Dbnl Drebrin-like protein, Mus musculus [Q62418] (entries 1 to 255 of 510)

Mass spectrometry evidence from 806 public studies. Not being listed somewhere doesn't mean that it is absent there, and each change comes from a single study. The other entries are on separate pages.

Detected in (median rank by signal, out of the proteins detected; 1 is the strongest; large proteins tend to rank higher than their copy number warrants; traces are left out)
* T-cell blasts; #150 of 4100 (1 study)
* induced regulatory T cells; #180 of 3800 (1 study)
* lens; #170 of 3100 (2 studies, 140 to 210)
* mast cells; #280 of 6600 (1 study)
* bone marrow inflammatory monocytes; #310 of 6700 (1 study)
* naive CD4+ T cells; #220 of 3500 (4 studies, 140 to 410)
* naive CD8+ T cells; #270 of 4700 (2 studies, 250 to 290)
* lens fiber cells; #190 of 2300 (1 study)
* MH22a cells; #330 of 6300 (1 study)
* peritoneal exudate cells; #300 of 4700 (1 study)
* spleen B cells; #360 of 5900 (2 studies, 340 to 370)
* glomeruli; #470 of 9700 (1 study)
* Renca cells; #150 of 920 (1 study)
* Hoxb8-derived neutrophils; #310 of 3900 (1 study)
* trachea; #190 of 1300 (1 study)
* bone marrow neutrophils; #350 of 4000 (3 studies, 270 to 460)
* spleen; #440 of 6100 (13 studies, middle half 400 to 830)
* spleen T cells; #330 of 3300 (1 study)
* bone marrow monocytes; #370 of 4100 (1 study)
* nucleus pulposus; #380 of 4300 (1 study)
* dentate gyrus; #360 of 3800 (2 studies, 340 to 380)
* peritoneal macrophages; #490 of 6800 (1 study)
* Hoxb8-derived macrophages; #440 of 5100 (2 studies, 410 to 470)
* activated CD4+ T cells; #430 of 4600 (2 studies, 420 to 440)
* blood basophils; #390 of 3700 (1 study)
* CD4+ T cells; #500 of 6100 (9 studies, middle half 400 to 690)
* activated B cells; #580 of 7800 (2 studies, 520 to 650)
* forearm bone; #540 of 6400 (1 study)
* monocytic MDSCs; #290 of 1900 (1 study)
* natural killer cells; #460 of 4600 (2 studies, 270 to 660)
* splenic CD4+ T cells; #290 of 1700 (1 study)
* kidney glomerulus; #670 of 8800 (1 study)
* cytotoxic T cells; #580 of 6600 (5 studies, 450 to 720)
* liver sinusoidal endothelial cells; #580 of 6500 (1 study)
* lymph node T cells; #600 of 7000 (1 study)
* T cells; #520 of 5100 (4 studies, 410 to 660)
* spinal cord macrophages; #670 of 8400 (1 study)
* skin fibroblasts; #540 of 5400 (1 study)
* peripheral nerve; #410 of 2900 (1 study)
* pelvis; #590 of 6100 (1 study)
* frontal cortex; #500 of 4200 (3 studies, 480 to 800)
* cultured microglia; #650 of 7000 (1 study)
* lung neutrophils; #490 of 4000 (2 studies, 210 to 780)
* peritoneal mast cells; #540 of 4700 (1 study)
* CD8+ T cells; #630 of 6500 (15 studies, middle half 420 to 940)
* cortical neurons (Mus musculus with West Nile virus); #550 of 4800 (1 study)
* myeloid-derived suppressor cells; #150 of 340 (1 study)
* IMG microglial cells; #730 of 7700 (2 studies, 590 to 860)
* lung tumor; #590 of 5000 (2 studies, 410 to 760)
* microglia; #650 of 6000 (9 studies, middle half 540 to 1300)
* marginal zone B cells; #600 of 4900 (1 study)
* splenic marginal zone B cells; #600 of 4900 (1 study)
* Th2 cells; #720 of 7200 (2 studies, 240 to 1200)
* paw skin; #710 of 6900 (2 studies, 490 to 940)
* inhibitory forebrain neurons; #530 of 3800 (1 study)
* 3T3-L1 adipocytes; #470 of 3000 (1 study)
* intestine; #760 of 7600 (3 studies, 630 to 960)
* renal proximal tubule cells; #400 of 2000 (1 study)
* activated splenocytes; #620 of 5000 (1 study)
* lineage-negative bone marrow cells; #560 of 4000 (1 study)
* kidney abscess (Mus musculus with Staphylococcus aureus); #410 of 2100 (1 study)
* cancer-associated fibroblasts; #670 of 5500 (1 study)
* blood progenitor cells; #830 of 8300 (1 study)
* AML cells; #690 of 5600 (1 study)
* macrophages; #690 of 5500 (2 studies, 410 to 980)
* splenic red pulp macrophages; #750 of 6400 (1 study)
* femur; #570 of 3700 (2 studies, 470 to 680)
* podocytes; #700 of 5500 (2 studies, 520 to 870)
* cortical neurons; #660 of 4900 (9 studies, middle half 580 to 890)
* midbrain; #680 of 5100 (1 study)
* hematopoietic stem cells; #380 of 1500 (3 studies, 360 to 680)
* prefrontal cortex; #720 of 5600 (4 studies, 670 to 940)
* olfactory bulb; #590 of 3600 (3 studies, 320 to 800)
* MutuDC cells; #780 of 6400 (1 study)
* pre-B cells; #540 of 3000 (2 studies, 320 to 770)
* pancreatic cancer organoids; #720 of 5100 (1 study)
* B cells; #780 of 6000 (3 studies, 260 to 1600)
* intestinal crypts; #640 of 4100 (1 study)
* NSC-34 cells; #800 of 6300 (1 study)
* cecal submucosal edema; #460 of 2100 (1 study)
* γδT17 cells; #800 of 6100 (1 study)
* activated T cells; #490 of 2300 (1 study)
* calvarial osteoblasts; #720 of 4800 (1 study)
* blastocyst; #690 of 4400 (3 studies, 660 to 1100)
* cortical astrocytes; #650 of 3900 (2 studies, 580 to 710)
* dorsal root ganglion macrophages; #450 of 1900 (1 study)
* alveolar type 2 cells; #640 of 3700 (1 study)
* bone marrow pro/pre-B cells; #680 of 4200 (1 study)
* spermatocytes; #890 of 7000 (1 study)
* cortico-hippocampal neurons; #680 of 3800 (1 study)
* Hoxb8-FL cells; #560 of 2600 (1 study)
* mammary tumor cells; #580 of 2700 (1 study)
* hippocampal neurons; #970 of 7300 (2 studies, 710 to 1200)
* sciatic nerve; #850 of 5500 (6 studies, 480 to 1100)
* liver endothelial cells; #740 of 4100 (1 study)
* cochlea; #420 of 1300 (1 study)
* N9 microglia; #920 of 6300 (1 study)
* thymus; #1000 of 7800 (3 studies, 610 to 1300)
* small intestine; #900 of 6000 (2 studies, 850 to 960)
* Th17 cells; #790 of 4600 (2 studies, 760 to 820)
* immortalized bone marrow-derived macrophages; #780 of 4400 (5 studies, 400 to 1300)
* preCFU-E bone marrow progenitors; #780 of 4400 (1 study)
* leukemia stem cells; #920 of 6100 (2 studies, 450 to 1400)
* Hoxb8 progenitor cells; #820 of 4800 (1 study)
* preMegE bone marrow progenitors; #770 of 4200 (1 study)
* striatum; #810 of 4700 (11 studies, middle half 680 to 960)
* bone marrow-derived macrophages; #710 of 3600 (13 studies, middle half 660 to 1100)
* posterior presomitic mesoderm; #1000 of 7400 (1 study)
* tenocytes; #960 of 6200 (1 study)
* RAW264.7 cells; #850 of 4900 (5 studies, 470 to 1700)
* hippocampus; #780 of 4100 (48 studies, middle half 540 to 1000)
* glomerulus; #800 of 4200 (5 studies, 370 to 1400)
* thalamus; #890 of 5200 (2 studies, 840 to 950)
* bEnd.3 cells; #910 of 5300 (2 studies, 770 to 1000)
* preosteoclasts; #930 of 5600 (1 study)
* tear fluid; #450 of 1300 (2 studies, 430 to 470)
* pericytes; #880 of 5000 (1 study)
* osteoclasts; #730 of 3400 (1 study)
* spermatogonia; #970 of 5900 (2 studies, 860 to 1100)
* LM3 cells; #960 of 5800 (1 study)
* blood myeloid cells; #980 of 6000 (1 study)
* MC3T3 cells; #280 of 480 (1 study)
* bone marrow-derived dendritic cells; #690 of 2900 (2 studies, 510 to 870)
* C2C12 cells; #1000 of 6100 (2 studies, 540 to 1500)
* Neuro-2a cells; #930 of 5200 (4 studies, 760 to 1300)
* hippocampal CA pyramidal cell layer; #800 of 3800 (1 study)
* abscess interface (Mus musculus with Staphylococcus aureus); #620 of 2200 (1 study)
* ileum; #810 of 3800 (2 studies, 570 to 1100)
* lung; #930 of 5000 (21 studies, middle half 660 to 1300)
* cerebellum; #790 of 3600 (11 studies, middle half 650 to 1100)
* thoracic aorta; #1200 of 7900 (1 study)
* cerebral cortex; #890 of 4400 (16 studies, middle half 680 to 1000)
* bone marrow-derived dendritic cells (Mus musculus with Murine coronavirus); #670 of 2600 (1 study)
* calvaria; #900 of 4600 (1 study)
* BMA3.1A7 cells; #1000 of 5500 (1 study)
* MPC3 cells; #680 of 2500 (1 study)
* neural progenitor cells; #920 of 4600 (2 studies, 910 to 920)
* ventral tegmental area; #760 of 3200 (1 study)
* embryonic cerebral cortex; #1100 of 6200 (2 studies, 820 to 1300)
* CT26 cells; #640 of 2100 (1 study)
* lung fibroblasts; #1200 of 7100 (1 study)
* forebrain; #950 of 4700 (2 studies, 510 to 1400)
* dentate gyrus granule cell layer; #860 of 3700 (1 study)
* corpus callosum; #1000 of 5100 (2 studies, 730 to 1300)
* anterior presomitic mesoderm; #1200 of 7500 (1 study)
* Pfa1 cells; #900 of 4100 (1 study)
* NIH-3T3 cells; #920 of 4300 (9 studies, middle half 620 to 980)
* epididymal white adipose tissue; #990 of 4800 (5 studies, 760 to 2300)
* NCU10K cells; #860 of 3600 (1 study)
* glomerular endothelial cells; #910 of 4000 (1 study)
* dorsal root ganglion; #1300 of 7900 (3 studies, 1200 to 1300)
* TtT/GF cells; #640 of 2000 (1 study)
* sublingual gland; #900 of 3900 (1 study)
* somites; #1300 of 7500 (1 study)
* motor cortex; #660 of 2100 (1 study)
* aortic arch; #640 of 1900 (2 studies, 400 to 890)
* MEF cells; #1000 of 5100 (1 study)
* hepatocellular carcinoma tumor; #490 of 1100 (1 study)
* brain; #980 of 4400 (46 studies, middle half 730 to 1100)
* colonic mucus; #580 of 1500 (1 study)
* muscle satellite cells; #770 of 2700 (1 study)
* bone marrow-derived macrophages (Mus musculus with Mycobacterium avium); #690 of 2100 (1 study)
* BV-2 cells; #1200 of 6000 (5 studies, 620 to 1200)
* stomach; #1300 of 7700 (3 studies)
* mesangial cells; #890 of 3500 (1 study)
* Ba/F3 cells; #1100 of 4900 (3 studies, 850 to 1500)
* pancreatic beta cells; #800 of 2700 (2 studies, 120 to 1500)
* bone marrow; #790 of 2600 (5 studies, 540 to 1300)
* cardiac outflow tract; #1200 of 6200 (1 study)
* Paneth cells; #1000 of 4600 (1 study)
* neocortex; #1100 of 5100 (1 study)
* iKras PDAC cells; #1100 of 5100 (1 study)
* head; #1200 of 5800 (1 study)
* intestinal organoids; #1100 of 4600 (3 studies, 670 to 1400)
* hematopoietic progenitor cells; #1300 of 6600 (1 study)
* Paneth cells (Mus musculus with Salmonella enterica); #1100 of 4600 (1 study)
* synovial fluid; #690 of 2000 (1 study)
* primary neurons; #1500 of 9200 (1 study)
* reprogrammed hepatocytes; #970 of 3800 (1 study)
* cortical thymic epithelial cells; #860 of 2900 (1 study)
* J774A.1 cells; #1200 of 5900 (1 study)
* cardiac endothelial cells; #740 of 2100 (1 study)
* neural retina; #1300 of 6200 (2 studies, 1000 to 1500)
* nucleus accumbens; #660 of 1700 (4 studies, 540 to 1000)
* kidney medullary cells; #1000 of 4200 (1 study)
* cortex; #930 of 3400 (4 studies, 700 to 3400)
* pancreatic islets; #1200 of 5700 (6 studies, 1100 to 1900)
* fibroblasts; #1300 of 6400 (2 studies, 1200 to 1300)
* mIMCD-3 cells; #1200 of 5100 (2 studies, 1100 to 1200)
* RIL-175 cells; #710 of 1900 (1 study)
* type II pneumocytes; #660 of 1600 (1 study)
* small cell lung cancer cells; #1200 of 5700 (1 study)
* cecum; #1100 of 4200 (1 study)
* spinal cord; #940 of 3300 (5 studies, 550 to 1200)
* RAW264.7 cells (Mus musculus with Streptococcus suis); #880 of 2800 (1 study)
* B16 cells; #1200 of 5600 (1 study)
* AML12 cells; #1100 of 4100 (3 studies, 1000 to 1100)
* cultured hippocampal neurons; #1100 of 4400 (1 study)
* neuroblastoma tumor; #1500 of 8200 (2 studies, 930 to 2100)
* large intestine; #1400 of 7300 (1 study)
* medial prefrontal cortex; #830 of 2400 (1 study)
* Hepa 1-6 cells; #1300 of 6100 (2 studies, 1100 to 1600)
* distal colon; #1300 of 6000 (1 study)
* spinal cord stem cell cultures; #1200 of 4900 (1 study)
* Purkinje cells; #890 of 2600 (1 study)
* liver-recruited macrophages; #1200 of 4600 (1 study)
* colon; #1000 of 3300 (12 studies, middle half 950 to 1100)
* proximal colon; #1300 of 5900 (1 study)
* pancreatic epithelial cells; #1300 of 5400 (1 study)
* brain endothelial cells; #1200 of 4300 (5 studies, 810 to 1300)
* cortical GFP-negative cells; #1100 of 3900 (2 studies)
* diaphragm; #1400 of 6100 (1 study)
* neural stem cells; #1100 of 3600 (4 studies, 390 to 1300)
* ovary; #1500 of 6900 (2 studies, 1100 to 2000)
* embryonic fibroblasts; #1300 of 5000 (25 studies, middle half 900 to 1600)
* brainstem; #1300 of 5000 (2 studies, 1000 to 1600)
* cortical cultures; #960 of 2700 (2 studies, 470 to 1500)
* kidney tubules; #1500 of 6100 (2 studies, 1400 to 1500)
* immortalized macrophages; #1100 of 3400 (2 studies, 370 to 1800)
* embryo head; #1600 of 7400 (1 study)
* back skin; #1100 of 3600 (1 study)
* hypothalamus; #1200 of 3900 (9 studies, middle half 970 to 1400)
* Pfa1 embryonic fibroblasts; #1000 of 2800 (1 study)
* forepaw; #1100 of 3500 (1 study)
* astrocytes; #1600 of 6800 (2 studies, 1100 to 2000)
* morula; #1300 of 4300 (2 studies, 1200 to 1400)
* caudate putamen; #740 of 1500 (1 study)
* lung adenocarcinoma cells; #1400 of 5500 (1 study)
* oocytes; #1200 of 3600 (4 studies, 690 to 1800)
* reticulocytes; #860 of 2000 (1 study)
* aorta; #1200 of 4000 (4 studies, 960 to 1600)
* gastruloids; #1400 of 5000 (1 study)
* C2C12 myotubes; #1200 of 3700 (4 studies, 730 to 3200)
* alveolar macrophages; #1200 of 4000 (1 study)
* primary hepatocytes; #1400 of 4900 (2 studies, 830 to 1900)
* gonadal white adipocytes; #1700 of 7600 (1 study)
* cerebrospinal fluid; #1000 of 2800 (1 study)
* spinal cord neural stem cells; #1500 of 5400 (1 study)
* pancreatic cancer cells; #1700 of 7100 (1 study)
* subcutaneous white adipose tissue; #1600 of 6100 (3 studies, 1100 to 1900)
* pluripotent stem cells; #1700 of 7000 (1 study)
* EpH4 cells; #870 of 1800 (1 study)
* GT1-7 cells; #1300 of 3700 (1 study)
* medial forebrain bundle; #790 of 1500 (1 study)
* retina; #1300 of 3800 (14 studies, middle half 840 to 1600)
* cortical cultures (Mus musculus with Human alphaherpesvirus 1); #1300 of 4100 (1 study)
* intestinal epithelial cells; #1800 of 7300 (1 study)
* gonadal adipose tissue; #1700 of 6400 (1 study)
* KPK cells; #1300 of 3700 (1 study)
* liver; #1500 of 5000 (80 studies, middle half 1300 to 1900)
* round spermatids; #1600 of 6100 (2 studies, 1500 to 1700)
* B16-F10 cells; #1800 of 7400 (1 study)
* visceral adipose tissue; #1700 of 6300 (2 studies, 960 to 2400)
* cornea; #700 of 1100 (1 study)
* kidney; #1500 of 5200 (24 studies, middle half 1300 to 1700)